# PSMD4 – 26S proteasome non-ATPase regulatory subunit 4 in Canis lupus [F1PRW0]

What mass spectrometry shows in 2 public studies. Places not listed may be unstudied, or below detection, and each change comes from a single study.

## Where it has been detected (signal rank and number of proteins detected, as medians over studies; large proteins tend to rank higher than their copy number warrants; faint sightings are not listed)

endothelial colony-forming cells; rank 940 of 7200 (1 study)
SI-6 cells (Canis lupus familiaris with Influenza A virus); rank 820 of 1300 (1 study)
MDCK cells (Canis lupus familiaris with Influenza A virus); rank 860 of 1300 (1 study)